**Gallus gallus P3H4 (Uncharacterized protein) [R4GH52]**

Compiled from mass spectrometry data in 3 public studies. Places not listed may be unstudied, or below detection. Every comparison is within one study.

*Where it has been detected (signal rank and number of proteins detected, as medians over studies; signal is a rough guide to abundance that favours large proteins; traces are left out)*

• chondrogenic micromass culture [rank 1800 of 5900 (1 study)]
• embryonic fibroblasts [rank 1400 of 2300 (1 study)]

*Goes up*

• chondrogenic micromass cultures from chicken embryonic limb bud chondroprogenitor cells; day 15 vs day 1 of chondrogenic culture: 3.5x (n=3)
• chondrogenic micromass cultures from chicken embryonic limb bud chondroprogenitor cells; day 6 vs day 1 of chondrogenic culture: 2.9x (n=3)

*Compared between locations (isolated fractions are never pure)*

• Gallus gallus embryo cells; migrasomes (collagen) vs cell body: 3x higher (n=3)
• Gallus gallus embryo cells; migrasomes (trypsin) vs cell body: 3x higher (n=2)